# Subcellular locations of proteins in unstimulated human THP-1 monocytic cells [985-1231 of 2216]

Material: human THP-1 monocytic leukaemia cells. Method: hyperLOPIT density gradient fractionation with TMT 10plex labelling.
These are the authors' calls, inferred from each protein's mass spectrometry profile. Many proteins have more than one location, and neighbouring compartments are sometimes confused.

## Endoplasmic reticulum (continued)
HERPUD1 – Homocysteine-responsive endoplasmic reticulum-resident ubiquitin-like domain member 1 protein
HMGCR – 3-hydroxy-3-methylglutaryl-coenzyme A reductase
HMOX1 – Heme oxygenase 1
HMOX2 – Heme oxygenase 2
HSD17B12 – Very-long-chain 3-oxoacyl-CoA reductase
HSP90B1 – Endoplasmin
HSPA13 – Heat shock 70 kDa protein 13
HSPA5 – Endoplasmic reticulum chaperone BiP
HSPG2 – Basement membrane-specific heparan sulfate proteoglycan core protein: annotated in UniProt as secreted and extracellular space
HYOU1 – Hypoxia up-regulated protein 1
IKBIP – Inhibitor of nuclear factor kappa-B kinase-interacting protein
IRAG2 – Inositol 1,4,5-triphosphate receptor associated 2
ITPRID2 – Protein ITPRID2: annotated in UniProt as cytoplasm
JAGN1 – Protein jagunal homolog 1
KDSR – 3-ketodihydrosphingosine reductase
LAMC1 – Laminin subunit gamma-1: annotated in UniProt as secreted and extracellular space
LBR – Delta(14)-sterol reductase LBR
LCLAT1 – Lysocardiolipin acyltransferase 1
LMAN1 – Protein ERGIC-53
LMAN2 – Vesicular integral-membrane protein VIP36
LMF2 – Lipase maturation factor 2
LNPK – Endoplasmic reticulum junction formation protein lunapark
LPCAT1 – Lysophosphatidylcholine acyltransferase 1
LPCAT2 – Lysophosphatidylcholine acyltransferase 2
LPCAT4 – Lysophospholipid acyltransferase LPCAT4
LPGAT1 – Acyl-CoA:lysophosphatidylglycerol acyltransferase 1
LRPAP1 – Alpha-2-macroglobulin receptor-associated protein
LRRC59 – Leucine-rich repeat-containing protein 59
LRRC8D – Volume-regulated anion channel subunit LRRC8D
LSG1 – Large subunit GTPase 1 homolog
LSS – Lanosterol synthase
MACO1 – Macoilin
MAGT1 – Dolichyl-diphosphooligosaccharide--protein glycosyltransferase subunit MAGT1
MANF – Mesencephalic astrocyte-derived neurotrophic factor
MARCHF6 – E3 ubiquitin-protein ligase MARCHF6
MBOAT7 – Membrane-bound acylglycerophosphatidylinositol O-acyltransferase MBOAT7
MESD – LRP chaperone MESD
MGST1 – Microsomal glutathione S-transferase 1
MIA3 – Transport and Golgi organization protein 1 homolog
MICAL2 – [F-actin]-monooxygenase MICAL2: annotated in UniProt as nucleus and cytoplasm
MLEC – Malectin
MOGS – Mannosyl-oligosaccharide glucosidase
MTDH – Protein LYRIC
MYDGF – Myeloid-derived growth factor
NAT14 – Probable N-acetyltransferase 14
NCLN – BOS complex subunit NCLN
NDC1 – Nucleoporin NDC1: annotated in UniProt as nucleus and nuclear pore complex
NENF – Neudesin
NFXL1 – NF-X1-type zinc finger protein NFXL1
NPTX1 – Neuronal pentraxin-1
NSDHL – Sterol-4-alpha-carboxylate 3-dehydrogenase, decarboxylating
OGFOD3 – 2-oxoglutarate and iron-dependent oxygenase domain-containing protein 3
OSBPL5 – Oxysterol-binding protein-related protein 5
OSBPL8 – Oxysterol-binding protein-related protein 8
OTULINL – Inactive ubiquitin thioesterase OTULINL
P3H1 – Prolyl 3-hydroxylase 1
P4HB – Protein disulfide-isomerase
P4HTM – Transmembrane prolyl 4-hydroxylase
PBXIP1 – Pre-B-cell leukemia transcription factor-interacting protein 1: annotated in UniProt as cytoplasm and cytoskeleton
PCYOX1 – Prenylcysteine oxidase 1: annotated in UniProt as lysosome
PCYOX1L – Prenylcysteine oxidase 1-like: annotated in UniProt as secreted
PDE3B – cGMP-inhibited 3',5'-cyclic phosphodiesterase 3B
PDIA3 – Protein disulfide-isomerase A3
PDIA4 – Protein disulfide-isomerase A4
PDIA5 – Protein disulfide-isomerase A5
PDIA6 – Protein disulfide-isomerase A6
PDZD8 – PDZ domain-containing protein 8
PGRMC1 – Membrane-associated progesterone receptor component 1
PGRMC2 – Membrane-associated progesterone receptor component 2
PIGA – Phosphatidylinositol N-acetylglucosaminyltransferase subunit A
PIGB – GPI alpha-1,2-mannosyltransferase 3
PIGK – GPI-anchor transamidase
PIGO – GPI ethanolamine phosphate transferase 3, catalytic subunit
PIGS – GPI-anchor transamidase component PIGS
PIGT – GPI-anchor transamidase component PIGT
PLOD1 – Procollagen-lysine,2-oxoglutarate 5-dioxygenase 1
PLOD3 – Multifunctional procollagen lysine hydroxylase and glycosyltransferase LH3
PLPP6 – Polyisoprenoid diphosphate/phosphate phosphohydrolase PLPP6
PNPLA6 – Patatin-like phospholipase domain-containing protein 6
POFUT1 – GDP-fucose protein O-fucosyltransferase 1
POGLUT1 – Protein O-glucosyltransferase 1
POGLUT3 – Protein O-glucosyltransferase 3
PON2 – Serum paraoxonase/arylesterase 2
POR – NADPH--cytochrome P450 reductase
PPIB – Peptidyl-prolyl cis-trans isomerase B
PRDX4 – Peroxiredoxin-4
PREB – Guanine nucleotide-exchange factor SEC12
PRKCSH – Glucosidase 2 subunit beta
PROS1 – Vitamin K-dependent protein S: annotated in UniProt as secreted
PRR11 – Proline-rich protein 11: annotated in UniProt as cytoplasm and nucleus
PRSS12 – Neurotrypsin: annotated in UniProt as secreted
PTDSS1 – Phosphatidylserine synthase 1
PTGS1 – Prostaglandin G/H synthase 1
PTPN1 – Tyrosine-protein phosphatase non-receptor type 1
PTRH2 – Peptidyl-tRNA hydrolase 2, mitochondrial: annotated in UniProt as mitochondrion
RAB18 – Ras-related protein Rab-18
RAB27A – Ras-related protein Rab-27A
RAB29 – Ras-related protein Rab-7L1: annotated in UniProt as cell membrane and cytoplasm
RABL3 – Rab-like protein 3
RCN1 – Reticulocalbin-1
RCN2 – Reticulocalbin-2
RDH11 – Retinol dehydrogenase 11
REEP5 – Receptor expression-enhancing protein 5
REEP6 – Receptor expression-enhancing protein 6
RETREG3 – Reticulophagy regulator 3
RHBDD1 – Rhomboid-related protein 4
RHBDD3 – Rhomboid domain-containing protein 3
RPN1 – Dolichyl-diphosphooligosaccharide--protein glycosyltransferase subunit 1
RUSF1 – RUS family member 1
SACM1L – Phosphatidylinositol-3-phosphatase SAC1
SC5D – Lathosterol oxidase
SCAP – Sterol regulatory element-binding protein cleavage-activating protein
SDF2L1 – Stromal cell-derived factor 2-like protein 1
SEC22B – Vesicle-trafficking protein SEC22b
SEC61A1 – Protein transport protein Sec61 subunit alpha isoform 1
SEC61B – Protein transport protein Sec61 subunit beta
SEC62 – Translocation protein SEC62
SEC63 – Translocation protein SEC63 homolog
SEL1L – Protein sel-1 homolog 1
SELENOK – Selenoprotein K
SELENON – Selenoprotein N
SERPINH1 – Serpin H1
SIL1 – Nucleotide exchange factor SIL1
SLC27A1 – Long-chain fatty acid transport protein 1: annotated in UniProt as cell membrane and endomembrane system
SLC27A3 – Long-chain fatty acid transport protein 3: annotated in UniProt as mitochondrion
SLC27A4 – Long-chain fatty acid transport protein 4
SLC33A1 – Acetyl-coenzyme A transporter 1
SLC39A7 – Zinc transporter SLC39A7
SLC67A1 – Solute carrier family 67 member A1: annotated in UniProt as apical cell membrane
SLMAP – Sarcolemmal membrane-associated protein
SMCO4 – Single-pass membrane and coiled-coil domain-containing protein 4
SND1 – Staphylococcal nuclease domain-containing protein 1: annotated in UniProt as cytoplasm and nucleus
SPCS2 – Signal peptidase complex subunit 2
SPCS3 – Signal peptidase complex subunit 3
SPTLC1 – Serine palmitoyltransferase 1
SPTLC2 – Serine palmitoyltransferase 2
SREBF2 – Sterol regulatory element-binding protein 2
SRPRA – Signal recognition particle receptor subunit alpha
SRPRB – Signal recognition particle receptor subunit beta
SSR3 – Translocon-associated protein subunit gamma
SSR4 – Translocon-associated protein subunit delta
STBD1 – Starch-binding domain-containing protein 1
STIM1 – Stromal interaction molecule 1
STING1 – Stimulator of interferon genes protein
STT3A – Dolichyl-diphosphooligosaccharide--protein glycosyltransferase subunit STT3A
STT3B – Dolichyl-diphosphooligosaccharide--protein glycosyltransferase subunit STT3B
STX18 – Syntaxin-18
SUMF1 – Formylglycine-generating enzyme
SUMF2 – Inactive C-alpha-formylglycine-generating enzyme 2
SYVN1 – E3 ubiquitin-protein ligase synoviolin
TAOK2 – Serine/threonine-protein kinase TAO2: annotated in UniProt as cytoplasmic vesicle membrane and cytoplasm
TAP1 – Antigen peptide transporter 1
TAP2 – Antigen peptide transporter 2
TAPBP – Tapasin
TAPT1 – Transmembrane anterior posterior transformation protein 1 homolog: annotated in UniProt as cytoplasm and cytoskeleton
TBC1D20 – TBC1 domain family member 20
TBL2 – Transducin beta-like protein 2
TBXAS1 – Thromboxane-A synthase
TECR – Very-long-chain enoyl-CoA reductase
TEX2 – Testis-expressed protein 2
TEX264 – Testis-expressed protein 264
TGFB1 – Transforming growth factor beta-1 proprotein: annotated in UniProt as secreted and extracellular space
THEM6 – Protein THEM6: annotated in UniProt as secreted
TICAM2 – TIR domain-containing adapter molecule 2
TMCO1 – Calcium load-activated calcium channel
TMED10 – Transmembrane emp24 domain-containing protein 10
TMED2 – Transmembrane emp24 domain-containing protein 2
TMED3 – Transmembrane emp24 domain-containing protein 3
TMED4 – Transmembrane emp24 domain-containing protein 4
TMED9 – Transmembrane emp24 domain-containing protein 9
TMEM109 – Voltage-gated monoatomic cation channel TMEM109
TMEM120A – Transmembrane protein 120A
TMEM131 – Transmembrane protein 131
TMEM205 – Transmembrane protein 205
TMEM214 – Transmembrane protein 214
TMEM245 – Transmembrane protein 245
TMEM33 – Transmembrane protein 33
TMEM43 – Transmembrane protein 43
TMT1B – Thiol S-methyltransferase TMT1B
TMUB1 – Transmembrane and ubiquitin-like domain-containing protein 1
TMX1 – Thioredoxin-related transmembrane protein 1
TMX2 – Thioredoxin-related transmembrane protein 2
TMX3 – Protein disulfide-isomerase TMX3
TOR1A – Torsin-1A
TOR1AIP2 – Torsin-1A-interacting protein 2
TOR1B – Torsin-1B
TOR4A – Torsin-4A
TP53I11 – Tumor protein p53-inducible protein 11
TRAF3IP3 – TRAF3-interacting JNK-activating modulator: annotated in UniProt as cell membrane and Golgi
TRAM1 – Translocating chain-associated membrane protein 1
TRAM2 – Translocating chain-associated membrane protein 2
TREX1 – Three-prime repair exonuclease 1
TRPM2 – Transient receptor potential cation channel subfamily M member 2: annotated in UniProt as cell membrane and perikaryon
TRPM7 – Transient receptor potential cation channel subfamily M member 7: annotated in UniProt as cell membrane and cytoplasmic vesicle membrane
TTC13 – Tetratricopeptide repeat protein 13
TWSG1 – Twisted gastrulation protein homolog 1: annotated in UniProt as secreted
TXNDC12 – Thioredoxin domain-containing protein 12
TXNDC5 – Thioredoxin domain-containing protein 5
UBAC2 – Ubiquitin-associated domain-containing protein 2
UBXN4 – UBX domain-containing protein 4
UFL1 – E3 UFM1-protein ligase 1
UGGT1 – UDP-glucose:glycoprotein glucosyltransferase 1
UNC93B1 – Protein unc-93 homolog B1
USE1 – Vesicle transport protein USE1
USP20 – Ubiquitin carboxyl-terminal hydrolase 20
VAPA – Vesicle-associated membrane protein-associated protein A
VAPB – Vesicle-associated membrane protein-associated protein B/C
VKORC1 – Vitamin K epoxide reductase complex subunit 1
VKORC1L1 – Vitamin K epoxide reductase complex subunit 1-like protein 1
VMA12 – Vacuolar ATPase assembly protein VMA12
VMA22 – Vacuolar ATPase assembly protein VMA22
XXYLT1 – Xyloside xylosyltransferase 1
ZMPSTE24 – CAAX prenyl protease 1 homolog

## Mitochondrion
AARS2 – Alanine--tRNA ligase, mitochondrial
ABCB10 – ATP-binding cassette sub-family B member 10, mitochondrial
ABCB7 – Iron-sulfur clusters transporter ABCB7, mitochondrial
ABHD10 – Palmitoyl-protein thioesterase ABHD10, mitochondrial
ABHD11 – sn-1-specific diacylglycerol lipase ABHD11
ACAA2 – 3-ketoacyl-CoA thiolase, mitochondrial
ACAD8 – Isobutyryl-CoA dehydrogenase, mitochondrial
ACAD9 – Complex I assembly factor ACAD9, mitochondrial
ACADM – Medium-chain specific acyl-CoA dehydrogenase, mitochondrial
ACADS – Short-chain specific acyl-CoA dehydrogenase, mitochondrial
ACADSB – Short/branched chain specific acyl-CoA dehydrogenase, mitochondrial
ACADVL – Very long-chain specific acyl-CoA dehydrogenase, mitochondrial
ACAT1 – Acetyl-CoA acetyltransferase, mitochondrial
ACO2 – Aconitate hydratase, mitochondrial
ACOT1 – Acyl-coenzyme A thioesterase 1: annotated in UniProt as cytoplasm and cytosol
ACOT9 – Acyl-coenzyme A thioesterase 9, mitochondrial
ACSF2 – Medium-chain acyl-CoA ligase ACSF2, mitochondrial
ACSF3 – Malonate--CoA ligase ACSF3, mitochondrial
AFG3L2 – Mitochondrial inner membrane m-AAA protease component AFG3L2
AGK – Acylglycerol kinase, mitochondrial
AGMAT – Guanidino acid hydrolase, mitochondrial
AGPAT5 – 1-acyl-sn-glycerol-3-phosphate acyltransferase epsilon
AIFM1 – Apoptosis-inducing factor 1, mitochondrial
AK2 – Adenylate kinase 2, mitochondrial
AK3 – GTP:AMP phosphotransferase AK3, mitochondrial
AK4 – Adenylate kinase 4, mitochondrial
AKAP1 – A-kinase anchor protein 1, mitochondrial
ALDH1B1 – Aldehyde dehydrogenase X, mitochondrial
ALDH1L2 – Mitochondrial 10-formyltetrahydrofolate dehydrogenase
ALDH2 – Aldehyde dehydrogenase, mitochondrial
ALDH4A1 – Delta-1-pyrroline-5-carboxylate dehydrogenase, mitochondrial
ALDH5A1 – Succinate-semialdehyde dehydrogenase, mitochondrial
ALDH6A1 – Methylmalonate-semialdehyde/malonate-semialdehyde dehydrogenase [acylating], mitochondrial
APOO – MICOS complex subunit MIC26